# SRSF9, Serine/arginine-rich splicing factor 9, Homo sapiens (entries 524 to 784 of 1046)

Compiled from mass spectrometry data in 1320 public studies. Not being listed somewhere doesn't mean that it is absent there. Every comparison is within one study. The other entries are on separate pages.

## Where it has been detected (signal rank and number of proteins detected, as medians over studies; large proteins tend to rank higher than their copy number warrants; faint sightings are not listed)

* iPSC-derived cardiomyocytes — #1500 of 6100 (6 studies, 300 to 2000)
* intestine — #920 of 2400 (2 studies, 860 to 980)
* A549-ACE2 cells — #1400 of 5700 (3 studies, 720 to 1500)
* OCI-Ly1 cells — #1700 of 7900 (1 study)
* spinal cord — #550 of 820 (1 study)
* H1944 cells — #980 of 2700 (1 study)
* olfactory mucosa — #1100 of 3300 (1 study)
* differentiated SH-SY5Y cells — #700 of 1300 (1 study)
* HepAD38 cells — #1300 of 4400 (1 study)
* T cells — #1200 of 3700 (7 studies, 570 to 1600)
* honeycomb cyst airway — #1200 of 3500 (1 study)
* giant cell tumor of bone cells — #1600 of 7000 (1 study)
* RCC4 cells — #1500 of 6300 (1 study)
* ABC-1 cells — #1100 of 3300 (1 study)
* epidermis of skin equivalent — #1200 of 3700 (1 study)
* induced regulatory T cells — #1200 of 3500 (1 study)
* lung microvascular endothelial cells — #1300 of 4600 (1 study)
* MCF10A cells — #1300 of 4500 (10 studies, middle half 1100 to 1500)
* ovary — #1200 of 3600 (2 studies, 810 to 1500)
* A549-ACE2 cells (Homo sapiens with Severe acute respiratory syndrome-related coronavirus) — #1500 of 5700 (1 study)
* pancreatic β-like cell spheroids — #950 of 2400 (1 study)
* naive B cells — #1100 of 3300 (2 studies, 1000 to 1200)
* kidney — #1200 of 3400 (6 studies, 860 to 2200)
* prostate tumor xenograft — #760 of 1500 (1 study)
* HaCaT cells (Homo sapiens with Human alphaherpesvirus 1) — #1500 of 5800 (1 study)
* U1 cells (Homo sapiens with Human immunodeficiency virus 1) — #1600 of 6400 (1 study)
* tonsil — #1200 of 3600 (2 studies, 1000 to 1300)
* epidermis — #980 of 2400 (2 studies, 970 to 990)
* NCI-H23 cells — #1500 of 5400 (2 studies, 540 to 2400)
* pericytes (Homo sapiens with Human immunodeficiency virus 1 with Severe acute respiratory syndrome coronavirus 2) — #1600 of 6500 (1 study)
* SK-N-BE(2) cells — #1600 of 6600 (2 studies, 640 to 2600)
* skull bone marrow — #1300 of 4300 (1 study)
* head and neck squamous cell carcinoma tumor — #1900 of 9200 (1 study)
* valve interstitial cells — #1800 of 7600 (1 study)
* SiHa cells — #760 of 1400 (1 study)
* cartilage chondrocytes — #1100 of 3100 (1 study)
* 1BR3-hTERT cells — #1700 of 7400 (1 study)
* THP-1 cells (Homo sapiens with Mycobacterium marinum) — #1100 of 3100 (1 study)
* pancreatic tumor — #1800 of 7600 (3 studies, 1300 to 2300)
* internal thoracic artery endothelial cells — #1100 of 3000 (1 study)
* GP2d cells — #1600 of 6200 (1 study)
* midbrain organoids — #1300 of 4400 (2 studies, 1100 to 1500)
* bone marrow mesenchymal stromal cells — #1400 of 4800 (2 studies, 1100 to 1700)
* iPSC-derived skeletal muscle cells — #690 of 1200 (1 study)
* SK-HEP-1 cells — #1200 of 3600 (1 study)
* MDA-MB-435 cells — #920 of 2000 (1 study)
* HFFF2 cells — #1700 of 6700 (1 study)
* bone marrow mesenchymal stem cells — #1500 of 5500 (2 studies, 1300 to 1700)
* colon goblet cells — #1700 of 6800 (1 study)
* high-grade glioma — #1200 of 3500 (2 studies, 730 to 1700)
* KBM-7 cells — #1800 of 7500 (1 study)
* nasal epithelium ALI culture — #1400 of 4300 (1 study)
* NCM460 cells — #760 of 1300 (1 study)
* iPSC-derived cortical neurons — #1500 of 5500 (2 studies, 210 to 2800)
* A-498 cells — #1500 of 5300 (2 studies, 1300 to 1800)
* NCI-H1975 cells — #1500 of 5500 (2 studies, 1100 to 1900)
* iPSC-derived macrophages — #1400 of 4500 (4 studies, 860 to 1500)
* patient-derived tumoroids — #1700 of 6600 (1 study)
* hTERT RPE-1 cells — #1800 of 7100 (3 studies, 1000 to 2300)
* MKL-1 cells (Homo sapiens with Merkel cell polyomavirus) — #1300 of 3900 (1 study)
* H226 cells — #1200 of 3100 (1 study)
* limbal epithelial stem cells — #1400 of 4100 (1 study)
* cancer-associated fibroblasts — #1700 of 6700 (2 studies, 1300 to 2200)
* tumor interstitial fluid — #1000 of 2200 (1 study)
* iPSC-derived astrocytes (Homo sapiens with JC polyomavirus) — #1900 of 7600 (1 study)
* CFPAC-1 cells — #1000 of 2200 (2 studies, 960 to 1000)
* skull — #1400 of 4200 (2 studies)
* esophageal epithelium — #1100 of 2500 (1 study)
* skin — #1300 of 3600 (8 studies, middle half 1000 to 1600)
* nasal epithelium ALI culture (Homo sapiens with Severe acute respiratory syndrome coronavirus 2) — #1400 of 4300 (1 study)
* HFFF-TERT fibroblasts (Homo sapiens with Vaccinia virus) — #1800 of 6900 (2 studies, 1700 to 2000)
* SKM-1 cells — #1700 of 6000 (1 study)
* SK-BR-3 cells — #1700 of 5700 (2 studies, 390 to 2900)
* pancreas — #1300 of 3600 (6 studies, 380 to 1800)
* bone marrow mesenchymal progenitor cells — #1300 of 3500 (1 study)
* pancreatic ductal adenocarcinoma xenograft (Homo sapiens with Mus musculus) — #1200 of 2800 (1 study)
* microglia — #1900 of 7200 (1 study)
* HCCLM3 cells — #1700 of 5800 (1 study)
* olfactory neuroepithelial cells — #1200 of 2900 (1 study)
* lung tumor — #1500 of 4700 (5 studies, 790 to 2700)
* gingival fibroblasts (Homo sapiens with Human alphaherpesvirus 1) — #1600 of 5200 (1 study)
* renal proximal tubular epithelial cells (Homo sapiens with BK polyomavirus) — #1900 of 7500 (1 study)
* ascending colon — #1100 of 2300 (1 study)
* K029A cells — #1800 of 6600 (1 study)
* kidney cortex — #1800 of 6200 (1 study)
* lymphoblastoid cells — #1300 of 3600 (2 studies, 940 to 1700)
* pancreatic ductal adenocarcinoma cells — #850 of 1400 (1 study)
* SNU-423 cells — #1800 of 6600 (1 study)
* fibroblasts (Homo sapiens with human cytomegalovirus) — #1800 of 6600 (1 study)
* esophagus — #1700 of 5800 (3 studies, 650 to 1900)
* dental pulp stem cells — #1500 of 4400 (1 study)
* HFFF-TERT fibroblasts — #1900 of 6900 (2 studies, 1700 to 2100)
* small airway — #1200 of 2600 (1 study)
* alveolar type 2 epithelial cells — #1200 of 2600 (1 study)
* HCA2 fibroblasts — #1000 of 2000 (1 study)
* triple-negative breast cancer cells — #1100 of 2300 (1 study)
* urothelial cells (Homo sapiens with BK polyomavirus) — #2000 of 7500 (1 study)
* CD3+ T cells — #1300 of 3100 (1 study)
* skin mast cells — #1300 of 2900 (1 study)
* 786-O cells — #1000 of 1900 (2 studies)
* lymph node — #1100 of 2000 (1 study)
* CD8+ T cells — #1200 of 2400 (4 studies, 840 to 1300)
* dermal lymphatic endothelial cells — #1600 of 4600 (1 study)
* bone marrow plasma cells — #1700 of 4900 (2 studies, 1100 to 2200)
* KGN cells — #1500 of 4100 (3 studies, 760 to 1700)
* glioblastoma primary cells — #1300 of 3200 (1 study)
* renal proximal tubular epithelial cells — #2100 of 7500 (1 study)
* trigeminal ganglion — #1100 of 2300 (1 study)
* WaGa cells (Homo sapiens with Merkel cell polyomavirus) — #1600 of 4200 (1 study)
* SW480 and SW620 cells — #1500 of 3700 (1 study)
* cultured adipocytes — #1900 of 6000 (1 study)
* MDA-MB-231-LM2 cells — #1800 of 5600 (1 study)
* circulating osteoprogenitor cells — #1300 of 2900 (1 study)
* A673 cells — #1900 of 5900 (2 studies)
* MUTZ-3 cells — #1600 of 4200 (1 study)
* breast — #1600 of 4200 (4 studies, 1300 to 1700)
* chorionic villi — #950 of 1500 (1 study)
* intestinal epithelial cell monolayers — #1800 of 5500 (1 study)
* low-density neutrophils — #1400 of 3200 (1 study)
* LS1034 cells — #2200 of 7900 (1 study)
* neutrophils — #1400 of 3200 (3 studies, 1200 to 1800)
* bronchial epithelial cells (Homo sapiens with Severe acute respiratory syndrome-related coronavirus) — #1800 of 5400 (1 study)
* ovarian carcinoma — #1600 of 4400 (1 study)
* pancreatic tumor epithelium — #1400 of 3200 (1 study)
* monocytes — #1300 of 2900 (4 studies, 770 to 1600)
* bone marrow stromal stem cells — #1500 of 3700 (1 study)
* fibroblasts (Homo sapiens with Murine respirovirus) — #2100 of 7300 (1 study)
* Patu-T cells — #1300 of 2800 (1 study)
* bile duct — #1700 of 4600 (1 study)
* mesangial cells — #2000 of 6800 (1 study)
* primary hepatocytes — #1800 of 5400 (2 studies, 1500 to 2200)
* myoblasts — #1400 of 3400 (1 study)
* prostate cancer organoids — #2100 of 7100 (1 study)
* bronchial epithelial cells — #1700 of 4600 (2 studies, 1500 to 1900)
* BT-20 cells — #2000 of 6000 (2 studies, 1800 to 2100)
* coronary artery smooth muscle cells — #1500 of 3600 (2 studies, 1400 to 1600)
* urothelial cells — #2200 of 7500 (1 study)
* nasal mucosa — #1600 of 4000 (1 study)
* pericytes — #2100 of 6500 (1 study)
* bronchial epithelial cells (Homo sapiens with Severe acute respiratory syndrome coronavirus 2) — #1900 of 5400 (1 study)
* regulatory T cells — #1400 of 3100 (1 study)
* HFFF-TERT fibroblasts (Homo sapiens with human cytomegalovirus) — #2000 of 5800 (1 study)
* jejunal mucosa — #2100 of 6400 (1 study)
* conventional CD4+ T cells — #1400 of 3000 (1 study)
* Hs 766T cells — #1300 of 2400 (2 studies, 1100 to 1400)
* Huh-7 Lunet cells — #1300 of 2700 (1 study)
* monocyte-derived macrophages — #1700 of 4300 (7 studies, 780 to 2000)
* HepaRG cells — #1200 of 2200 (1 study)
* colon — #1800 of 4400 (6 studies, 970 to 2500)
* duodenum — #1000 of 1500 (1 study)
* colorectal tumor — #1700 of 4000 (5 studies, 800 to 2100)
* ACH-3P cells — #1400 of 2600 (1 study)
* HPAC cells — #1300 of 2400 (3 studies, 740 to 1400)
* prefrontal cortex — #2500 of 8500 (1 study)
* exocrine pancreas parenchyma — #1400 of 2500 (1 study)
* HCC1937 cells — #1700 of 4100 (1 study)
* myoblasts (Homo sapiens with Zika virus) — #1600 of 3300 (1 study)
* monocytes (Homo sapiens with Zika virus) — #1500 of 2800 (1 study)
* jejunal enterocytes — #2200 of 6200 (1 study)
* myospheres — #1400 of 2500 (1 study)
* Capan-2 cells — #1400 of 2400 (3 studies, 1300 to 1600)
* B cells — #1500 of 2900 (3 studies, 1100 to 2200)
* pancreatic stroma — #1200 of 2000 (1 study)
* thyroid — #1300 of 2000 (2 studies, 1100 to 1400)
* naive pluripotent stem cells — #1800 of 4300 (1 study)
* HFF-1 cells (Homo sapiens with Monkeypox virus) — #1600 of 3000 (1 study)
* epithelium overlying fibroblastic foci — #1400 of 2500 (1 study)
* epithelial cells — #1500 of 2900 (1 study)
* adipose tissue mast cells — #1600 of 3000 (1 study)
* pheochromocytoma cells — #1700 of 3600 (1 study)
* C3A cells — #1700 of 3400 (1 study)
* foreskin fibroblasts — #2100 of 5100 (2 studies, 1400 to 2700)
* air-liquid interface bronchial epithelial cultures (Homo sapiens with Rhinovirus C) — #1300 of 1900 (1 study)
* low-grade serous ovarian cancer cells — #1700 of 3400 (1 study)
* PeTa cells — #1800 of 3700 (1 study)
* osteoblasts — #2500 of 7100 (1 study)
* WM-266-4 cells — #1500 of 2500 (1 study)
* blood neutrophils — #1900 of 3900 (8 studies, middle half 1200 to 2000)
* melanoma — #2600 of 7300 (3 studies, 730 to 2900)
* hepatocytes — #1900 of 4100 (7 studies, 1700 to 2200)
* HEK293A cells — #2000 of 4400 (1 study)
* LM2 cells — #2600 of 7400 (1 study)
* monocyte-derived mature dendritic cells — #1900 of 3900 (1 study)
* cytotrophoblast progenitor cells — #1700 of 2900 (1 study)
* monocyte-derived dendritic cells — #1400 of 2100 (1 study)
* myotubes — #1900 of 3700 (2 studies, 1700 to 2000)
* CA1 region of hippocampus — #2300 of 5300 (1 study)
* brain — #2200 of 4700 (5 studies, 670 to 2300)
* hippocampus — #2200 of 4700 (2 studies, 2000 to 2300)
* white matter — #2600 of 6900 (1 study)
* tumor — #2500 of 6200 (1 study)
* LX-2 cells — #2700 of 7300 (2 studies, 1500 to 4000)
* entorhinal cortex — #2200 of 4800 (1 study)
* cerebral cortex — #2400 of 5500 (5 studies, 320 to 3500)
* skeletal muscle — #2200 of 4600 (2 studies, 1600 to 2800)
* ileum — #1900 of 3500 (1 study)
* OE19 cells — #1800 of 3200 (1 study)
* colon mucosa — #2000 of 3700 (2 studies, 1700 to 2200)
* monocyte-derived mature dendritic cells (Homo sapiens with Human alphaherpesvirus 2) — #2000 of 3900 (1 study)
* frontal cortex — #2400 of 5300 (2 studies)
* iris — #1700 of 2800 (1 study)
* mature monocyte-derived dendritic cells (Homo sapiens with human herpesvirus 2) — #2100 of 3800 (1 study)
* macrophages — #2000 of 3600 (2 studies, 1500 to 2500)
* NCI-H838 cells — #1900 of 3100 (1 study)
* soleus muscle — #2500 of 5800 (1 study)
* kidney tubulointerstitium — #2800 of 6800 (1 study)
* perirhinal cortex — #2400 of 4900 (1 study)
* cerebellum — #2100 of 3800 (3 studies, 1300 to 2200)
* glioblastoma tumor — #1900 of 3100 (1 study)
* meninges — #1900 of 3100 (1 study)
* carotid atherosclerotic plaque — #2300 of 4400 (1 study)
* hippocampal graft (Homo sapiens with Mus musculus) — #3000 of 7600 (1 study)
* CD8+ T cell clones — #1900 of 2800 (1 study)
* bladder cancer cell lines — #2500 of 4900 (1 study)
* cultured breast cell line — #3000 of 6900 (1 study)
* urinary bladder — #2400 of 4600 (1 study)
* H4 neuroglioma cells — #2100 of 3500 (1 study)
* stratum corneum — #2100 of 3500 (1 study)
* JJN-3 cells — #3300 of 8400 (1 study)
* temporal cortex — #2500 of 4800 (2 studies, 2300 to 2800)
* liver spheroids — #2800 of 5900 (1 study)
* UPMD2 cells — #2100 of 3200 (1 study)
* mature monocyte-derived dendritic cells — #2300 of 3800 (1 study)
* liver — #2600 of 4800 (16 studies, middle half 1500 to 2900)
* SaOS-2 cells — #3100 of 7000 (1 study)
* monocyte-derived mature dendritic cells (Homo sapiens with Human alphaherpesvirus 1) — #2300 of 3900 (1 study)
* BxPC-3 cells — #2200 of 3300 (3 studies, 1100 to 2300)
* left ventricle — #3000 of 6200 (3 studies, 2200 to 4400)
* substantia nigra — #2700 of 5000 (2 studies)
* skeletal muscle myotubes — #2300 of 3600 (1 study)
* iPSC-derived cardioids — #2600 of 4600 (1 study)
* Tig120 fibroblasts — #2300 of 3500 (1 study)
* cardiac microtissue — #2200 of 3300 (1 study)
* endometrium — #2400 of 4000 (1 study)
* intermediate monocytes — #2500 of 4100 (1 study)
* NCI-H929 cells — #3800 of 8500 (1 study)
* organotypic epidermis — #3500 of 6700 (1 study)
* synovial membrane — #3600 of 7000 (1 study)
* bronchoalveolar lavage fluid — #3100 of 4600 (1 study)
* thoracic aorta — #3800 of 6800 (1 study)
* left atrium — #3500 of 5300 (1 study)
* right atrium — #3600 of 5200 (2 studies, 3500 to 3700)
* sperm — #3900 of 6300 (2 studies, 2100 to 5800)
* placenta barrier model — #4600 of 7000 (1 study)

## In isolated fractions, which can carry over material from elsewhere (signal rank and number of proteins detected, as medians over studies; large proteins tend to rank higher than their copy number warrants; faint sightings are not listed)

* HEK293F cells, nucleus — #58 of 5100 (1 study)
* HEK293 cells, chromatin — #76 of 4500 (1 study)
* U2OS cells, chromatin — #110 of 3600 (2 studies, 68 to 150)
* HAP1 cells, nucleus — #96 of 2400 (1 study)
* HEK293 cells, Sarkosyl-soluble fraction — #110 of 3300 (1 study)
* IMR-90 cells, insoluble fraction — #190 of 7300 (1 study)
* MDA-MB-231 cells, nucleus — #170 of 4600 (1 study)
* OE21 cells, culture medium — #110 of 1200 (1 study)
* SU-DHL-5 cells, chromatin — #190 of 3400 (1 study)
* KBM-7 cells, chromatin — #220 of 3200 (1 study)
* Jurkat cells, nucleus — #180 of 1900 (1 study)
* U2OS cells, microtubule-enriched residue — #230 of 2800 (1 study)
* HEK293 cells, nucleoplasm — #260 of 3700 (2 studies, 240 to 290)
* A549 cells, nucleus — #190 of 1500 (1 study)
* REH cells, nucleus — #180 of 1400 (1 study)
* foreskin fibroblasts, nucleus — #340 of 4500 (1 study)
* N/TERT keratinocytes, cell surface — #280 of 2800 (1 study)